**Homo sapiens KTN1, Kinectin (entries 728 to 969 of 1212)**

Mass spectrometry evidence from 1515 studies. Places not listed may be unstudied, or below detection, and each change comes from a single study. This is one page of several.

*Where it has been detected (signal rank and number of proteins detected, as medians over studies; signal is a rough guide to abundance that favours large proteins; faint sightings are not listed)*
- leukemic stem/progenitor cells	rank 2000 of 7800 (1 study)
- AC16 cells	rank 1800 of 6500 (2 studies)
- K562 cells	rank 1700 of 6000 (22 studies, middle half 1000 to 2300)
- neuroepithelial stem cells	rank 1300 of 3200 (1 study)
- left ventricle myocardium	rank 1200 of 2700 (1 study)
- colorectal adenoma	rank 1600 of 5200 (2 studies, 1200 to 2100)
- exocrine pancreas	rank 1700 of 5800 (2 studies, 1700 to 1800)
- bone marrow leukemic blasts	rank 1100 of 2200 (1 study)
- appendix	rank 1000 of 2000 (1 study)
- colon cancer cells	rank 1800 of 6100 (1 study)
- aortic valve	rank 1400 of 3800 (1 study)
- blastocyst	rank 1800 of 5800 (1 study)
- teratoma	rank 1400 of 3400 (1 study)
- SK-MEL-2 cells	rank 1900 of 6600 (1 study)
- premotor cortex	rank 1400 of 3700 (1 study)
- LS174T cells	rank 1600 of 4700 (2 studies, 1300 to 1900)
- MM.1S cells	rank 1800 of 5600 (8 studies, middle half 1100 to 2700)
- HK-2 cells	rank 1600 of 4600 (2 studies, 690 to 2500)
- dentate gyrus	rank 1600 of 4900 (1 study)
- umbilical cord blood	rank 1100 of 2200 (1 study)
- carotid artery	rank 1100 of 2200 (1 study)
- RPMI-8226 cells	rank 1900 of 6200 (2 studies, 990 to 2800)
- low-grade serous ovarian cancer cells	rank 1400 of 3400 (1 study)
- H1299 cells	rank 2000 of 7300 (3 studies, 960 to 2400)
- amnion	rank 1100 of 2100 (1 study)
- right atrial appendage	rank 1500 of 3900 (1 study)
- meninges	rank 1300 of 2800 (2 studies, 670 to 1900)
- olfactory bulb	rank 1300 of 3000 (2 studies, 790 to 1900)
- pluripotent stem cells	rank 1800 of 5600 (1 study)
- HEK293 Flp-In cells	rank 2200 of 8400 (1 study)
- bronchoalveolar lavage fluid	rank 1100 of 2000 (3 studies, 600 to 2100)
- B cells	rank 1300 of 2900 (3 studies, 92 to 1700)
- liver metastasis	rank 2100 of 7000 (1 study)
- cortical plate	rank 1300 of 2600 (1 study)
- tonsil	rank 1500 of 3600 (2 studies, 1000 to 2000)
- DU145 cells	rank 2000 of 6200 (2 studies, 1900 to 2100)
- femoral artery	rank 1500 of 3600 (1 study)
- MEG-01 cells	rank 2200 of 7300 (2 studies, 2000 to 2400)
- CD8+ T cells	rank 1200 of 2100 (3 studies, 480 to 1500)
- blood neutrophils	rank 1700 of 4500 (2 studies, 710 to 2800)
- triple-negative breast cancer cells	rank 1200 of 2300 (1 study)
- transplanted colon organoids	rank 1800 of 4700 (1 study)
- CaOV3 cells	rank 1800 of 5000 (1 study)
- lymphoma cell lines	rank 2500 of 9100 (1 study)
- melanoma	rank 2200 of 7300 (3 studies, 380 to 2900)
- skeletal muscle fibers	rank 1300 of 2400 (2 studies, 1100 to 1500)
- motor cortex	rank 1500 of 3000 (1 study)
- lymph node	rank 1200 of 2000 (1 study)
- HEL cells	rank 2000 of 5500 (1 study)
- brain	rank 1900 of 4900 (4 studies, 710 to 2000)
- cultured adipocytes	rank 2100 of 6000 (1 study)
- substantia nigra	rank 1900 of 5000 (2 studies, 1300 to 2600)
- iPSC-derived cardiomyocyte differentiation culture	rank 1800 of 4400 (1 study)
- HMy2.C1R cells	rank 2400 of 7700 (1 study)
- tear fluid	rank 1500 of 3200 (2 studies, 1400 to 1600)
- LUHMES cells	rank 1900 of 4700 (2 studies, 1300 to 2500)
- thyroid	rank 1200 of 1900 (1 study)
- circulating osteoprogenitor cells	rank 1500 of 2900 (1 study)
- primary hepatocytes	rank 2000 of 5400 (2 studies, 1900 to 2100)
- IMR-90 cells	rank 2400 of 7500 (1 study)
- MDA-MB-415 cells	rank 1800 of 4000 (1 study)
- HPDE cells	rank 1400 of 2500 (1 study)
- myocardium	rank 1500 of 2800 (1 study)
- UMRC-2 cells	rank 1400 of 2400 (1 study)
- stratum corneum	rank 1700 of 3500 (1 study)
- LP-1 cells	rank 2600 of 8100 (1 study)
- sperm	rank 2000 of 5000 (5 studies, 880 to 2800)
- jejunal enterocytes	rank 2300 of 6200 (1 study)
- SCC13 cells	rank 1900 of 4400 (1 study)
- CA1 region of hippocampus	rank 2100 of 5300 (1 study)
- urine	rank 1400 of 2300 (1 study)
- OVSAHO cells	rank 2100 of 5000 (1 study)
- temporal lobe	rank 1900 of 3800 (1 study)
- vertebra	rank 2300 of 5700 (1 study)
- jejunal enteroids	rank 2500 of 6700 (1 study)
- iPSC-derived midbrain dopaminergic neurons	rank 2600 of 6800 (2 studies, 1200 to 3900)
- A431/CCKBR cells	rank 1800 of 3500 (1 study)
- bone marrow mesenchymal progenitor cells	rank 1900 of 3500 (1 study)
- temporal cortex	rank 2200 of 4800 (2 studies, 2000 to 2300)
- intracellular in epithelial cells (Pseudomonas aeruginosa with Homo sapiens)	rank 2000 of 4200 (1 study)
- entorhinal cortex	rank 2200 of 4800 (1 study)
- sensorimotor cortex	rank 1800 of 3200 (1 study)
- perirhinal cortex	rank 2200 of 4900 (1 study)
- ES-2 cells	rank 2200 of 4800 (1 study)
- CD4+ CAR-T cells	rank 2300 of 5100 (1 study)
- skull	rank 2300 of 5100 (1 study)
- skull bone marrow	rank 2100 of 4300 (1 study)
- CD8+ T cell clones	rank 1700 of 2800 (1 study)
- intrahepatic cholangiocarcinoma cell lines	rank 1700 of 2700 (1 study)
- middle temporal gyrus	rank 1900 of 3200 (1 study)
- melanoma tumor	rank 1800 of 2700 (1 study)
- jejunal mucosa	rank 2800 of 6400 (1 study)
- hematopoietic stem cells	rank 2000 of 3500 (1 study)
- OPM-2 cells	rank 3200 of 8100 (1 study)
- chronic lymphocytic leukemia cells	rank 2200 of 3800 (3 studies, 1400 to 2300)
- brainstem	rank 2200 of 4000 (1 study)
- Flp-In 293 cells	rank 3100 of 7700 (1 study)
- parietal cortex	rank 2200 of 3700 (1 study)
- pelvis	rank 2600 of 5400 (1 study)
- pelvis bone marrow	rank 2700 of 5500 (1 study)
- vertebra bone marrow	rank 2800 of 5400 (1 study)
- occipital artery	rank 2800 of 4200 (1 study)
- lung adenocarcinoma cells	rank 4000 of 7100 (2 studies, 3500 to 4500)

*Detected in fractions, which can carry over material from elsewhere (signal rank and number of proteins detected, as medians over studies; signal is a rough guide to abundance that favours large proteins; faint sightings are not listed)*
- retinal pigment epithelium, mitochondria-enriched fraction	rank 10 of 4100 (1 study)
- lung adenocarcinoma cell lines, membranes	rank 10 of 2200 (1 study)
- pancreatic cancer cell lines, culture medium	rank 17 of 4100 (1 study)
- PC-3 cells, membranes	rank 18 of 4600 (1 study)
- U2OS cells, mitochondria	rank 18 of 2100 (1 study)
- lung cancer cell lines, culture medium	rank 26 of 4100 (1 study)
- HEK293T cells, SEC61b-positive ER membrane vesicles	rank 18 of 1700 (1 study)
- HEK293T cells, REEP5-positive ER membrane vesicles	rank 33 of 3700 (1 study)
- Huh7 cells, cytoplasm	rank 49 of 5700 (1 study)
- Ewing sarcoma xenograft tumors, plasma membrane (Homo sapiens with Mus musculus)	rank 31 of 1800 (1 study)
- PNT2 cells, membranes	rank 44 of 3000 (1 study)
- fibroblasts, organelles (Homo sapiens with Murine respirovirus)	rank 69 of 6700 (1 study)
- HEK293T cells, microsomes	rank 69 of 6400 (1 study)
- fibroblasts, organelles	rank 71 of 6700 (1 study)
- colorectal cancer cell lines, culture medium	rank 67 of 4100 (1 study)
- retina, RIPA buffer extract	rank 71 of 4600 (1 study)
- adipocytes, mitochondria	rank 50 of 2000 (1 study)
- hippocampus, lysis buffer extract	rank 83 of 4300 (1 study)
- fibroblasts, nucleus	rank 110 of 6600 (1 study)
- fibroblasts, nucleus (Homo sapiens with Murine respirovirus)	rank 110 of 6600 (1 study)
- pancreatic cancer cell lines, nucleus	rank 74 of 2800 (1 study)
- cancer-associated fibroblasts, culture medium	rank 95 of 4100 (1 study)
- HNSCC cell lines, culture medium	rank 82 of 3000 (1 study)
- retina, lysis buffer extract	rank 100 of 4400 (1 study)
- RPE1 cells, chromatin	rank 110 of 4600 (1 study)
- HepG2 cells, mitochondria	rank 82 of 1700 (1 study)
- hippocampus, RIPA buffer extract	rank 130 of 4200 (1 study)
- MCF-12F cells, mitochondria	rank 100 of 2100 (1 study)
- MDA-MB-231 cells, mitochondria	rank 100 of 2100 (1 study)
- fibroblasts, mitochondria	rank 110 of 2300 (1 study)
- glioblastoma cells, mitochondria-associated membranes	rank 210 of 7500 (1 study)
- HEK293 cells, mitochondria	rank 140 of 3400 (5 studies, 82 to 950)
- iPSC-derived astrocytes, culture medium	rank 140 of 3100 (1 study)
- pancreatic cancer cell lines, cell surface	rank 150 of 3600 (1 study)
- T47D cells, mitochondria	rank 130 of 2100 (1 study)
- NCI-H358 cells in decellularized lung scaffold, extracellular matrix extract (Homo sapiens with Rattus norvegicus)	rank 150 of 3000 (1 study)
- NCI-H358 tumoroids, extracellular matrix extract	rank 140 of 2500 (1 study)
- MDA-MB-231 cells, culture medium	rank 160 of 2800 (2 studies, 55 to 270)
- SK-BR-3 cells, membranes	rank 150 of 2500 (1 study)
- T24 cells, extracellular matrix	rank 96 of 880 (1 study)
- K562 cells, NP-40-soluble fraction	rank 250 of 5400 (1 study)
- substantia nigra pars compacta, neuromelanin granules	rank 120 of 1200 (1 study)
- MIA PaCa-2 cells, membranes	rank 170 of 2300 (1 study)
- LS1034 cells, culture medium	rank 270 of 5700 (1 study)
- BxPC-3 cells, culture medium	rank 180 of 2600 (1 study)
- MDA-MB-468 cells, culture medium	rank 180 of 2400 (1 study)
- HPDE cells, culture medium	rank 160 of 2000 (1 study)
- U2OS cells, mitochondria-enriched membranes	rank 240 of 3900 (1 study)
- OE21 cells, culture medium	rank 140 of 1200 (1 study)
- PANC-1 cells, culture medium	rank 160 of 1600 (3 studies, 120 to 260)
- PC-3 cells, extracellular vesicles	rank 240 of 3600 (1 study)
- endothelial cell-pericyte junctions, cell-cell junctions	rank 100 of 630 (1 study)
- frontal cortex, sarkosyl-insoluble fraction	rank 110 of 720 (1 study)
- MDA-MB-231 cells, sheddome supernatant	rank 190 of 2100 (1 study)
- NB-EBC1 cells, plasma membrane	rank 300 of 5000 (1 study)
- stomach, ultrafiltrate below 10 kDa	rank 180 of 1700 (1 study)
- MIA PaCa-2 cells, culture medium	rank 230 of 2500 (3 studies, 180 to 260)
- SUIT-2 cells, culture medium	rank 210 of 1900 (1 study)
- cancer-associated myofibroblasts, culture medium	rank 160 of 1000 (1 study)
- Kelly cells, plasma membrane	rank 290 of 3400 (1 study)
- Huh7 cells, nucleus	rank 330 of 4200 (1 study)
- myotubes, culture medium	rank 250 of 2500 (1 study)
- AsPC-1 cells, culture medium	rank 190 of 1300 (1 study)
- SK-N-BE(2)-C cells, plasma membrane	rank 360 of 4900 (1 study)
- lung fibroblasts, extracellular matrix	rank 150 of 850 (1 study)
- IMR-5 cells, plasma membrane	rank 360 of 4500 (1 study)
- SW1353 cells, ribosomes	rank 100 of 360 (1 study)
- H2228 cells, culture medium	rank 200 of 1300 (1 study)
- Caco-2 cells, membranes	rank 280 of 2600 (1 study)
- ASC52telo cells, extracellular vesicles	rank 340 of 3700 (1 study)
- U2OS cells, microtubule-enriched residue	rank 300 of 2800 (1 study)
- kidney organoids, cellular fraction	rank 360 of 4100 (1 study)
- HEK293F cells, microsomes	rank 340 of 3500 (1 study)
- MIA PaCa-2 cells, soluble fraction	rank 260 of 2000 (1 study)
- HEK293 cells, Sarkosyl-soluble fraction	rank 340 of 3300 (1 study)
- brain microvascular endothelial cells, culture medium	rank 240 of 1700 (1 study)
- plasma cells, cell surface	rank 350 of 3500 (1 study)
- HEK293 cells, nucleoplasm	rank 360 of 3700 (2 studies, 280 to 440)
- NBL-S cells, plasma membrane	rank 420 of 4800 (1 study)
- HCT116 cells, mitochondria	rank 330 of 2700 (1 study)
- LN-308 cells, culture medium	rank 200 of 1100 (1 study)
- MOLM-13 cells, mitochondria	rank 290 of 2100 (1 study)
- RPE-1 cells, cell-derived extracellular matrix	rank 220 of 1200 (1 study)
- MDA-MB-231 cells, membranes	rank 420 of 4300 (1 study)
- MCF7 cells, membrane and organelle fraction	rank 280 of 1800 (1 study)
- WI-26 fibroblasts, culture medium	rank 290 of 2000 (1 study)
- SH-SY5Y cells, plasma membrane	rank 440 of 4600 (1 study)
- A549 cells, early endosomes (Homo sapiens with Influenza A virus)	rank 570 of 7400 (1 study)
- SK-N-AS cells, plasma membrane	rank 440 of 4400 (1 study)
- rhabdomyosarcoma cells, membranes	rank 450 of 4500 (1 study)
- nasal epithelial cells, mucus	rank 430 of 4000 (1 study)
- NCI-H2081 cells, culture medium	rank 260 of 1400 (1 study)
- HBEC34-KT cells, culture medium	rank 260 of 1400 (1 study)
- pancreatic ductal adenocarcinoma cells, secretome	rank 380 of 3100 (1 study)
- HEK293 cells, chromatin	rank 460 of 4500 (1 study)
- NGP cells, plasma membrane	rank 510 of 5500 (1 study)
- U2OS cells, mitochondrial membranes	rank 420 of 3600 (1 study)
- cerebral cortex, synaptoneurosomes	rank 520 of 5400 (1 study)
- Huh7 cells, polysomes (Homo sapiens with Poliovirus)	rank 220 of 990 (1 study)
- bronchial epithelial cells, mucus	rank 450 of 4000 (1 study)
- trophectoderm stem cells, nanovesicles	rank 330 of 2100 (1 study)
- HEK293 cells, soluble fraction	rank 480 of 4300 (1 study)
- HaCaT cells, culture medium	rank 250 of 1200 (2 studies, 230 to 270)
- glioblastoma cells, culture medium	rank 360 of 2300 (2 studies, 220 to 500)
- Jurkat cells, nucleus	rank 330 of 1900 (1 study)
- HL-60 cells, nucleus	rank 270 of 1300 (1 study)
- MRC-5 cells, membranes	rank 400 of 2800 (1 study)
- Huh7 cells, polysomes	rank 240 of 990 (1 study)
- LoVo cells, culture medium	rank 350 of 2100 (1 study)
- KM12L4a cells, culture medium	rank 400 of 2700 (1 study)
- HCC4018 cells, culture medium	rank 290 of 1500 (1 study)
- cerebral cortex, microvessels	rank 600 of 6100 (1 study)
- RPE1 cells, DNA-protein cross-links	rank 370 of 2200 (1 study)
- liver, microsomes	rank 490 of 3800 (1 study)
- N/TERT keratinocytes, culture medium	rank 220 of 740 (1 study)
- appendix, lysosome-enriched fraction	rank 380 of 2100 (1 study)
- amniotic epithelial cells, culture medium	rank 250 of 890 (1 study)
- Huh7 cells, polysomes (Homo sapiens with Zika virus)	rank 260 of 960 (1 study)
- naive pluripotent stem cells, chromatin	rank 620 of 5600 (1 study)
- NLF cells, plasma membrane	rank 550 of 4300 (1 study)
- pancreatic stellate cells, culture medium	rank 390 of 2100 (1 study)
- MEG-01 cells, secretome	rank 420 of 2300 (1 study)
- LNCaP cells, extracellular vesicles	rank 530 of 3800 (1 study)
- neuroblastoma xenograft, plasma membrane	rank 560 of 4300 (1 study)
- engineered vascular tissue, soluble extract	rank 780 of 8100 (1 study)
- breast cancer cell lines, culture medium	rank 330 of 1500 (1 study)
- HEK293T cells, lysosomes	rank 460 of 2700 (1 study)
- spinal cord, synaptoneurosomes	rank 660 of 5500 (1 study)
- dermal fibroblasts, extracellular matrix	rank 340 of 1400 (1 study)
- 3D bone model, culture medium	rank 430 of 2300 (1 study)
- myoblasts, membranes	rank 490 of 3000 (1 study)
- HEK293 cells, culture medium	rank 450 of 2500 (1 study)
- MDA-MB-231 cells, nucleus	rank 620 of 4600 (1 study)
- angular gyrus, sarkosyl-insoluble fraction	rank 580 of 4000 (1 study)
- 16HBE14o- cells, extracellular vesicles	rank 320 of 1200 (1 study)
- engineered vascular tissue, ECM-enriched extract (guanidine)	rank 840 of 7800 (1 study)
- HUVEC, culture medium	rank 540 of 3100 (1 study)
- fibroblasts, mitochondria-enriched membranes	rank 530 of 3100 (1 study)
- U2OS cells, nucleus	rank 530 of 3100 (1 study)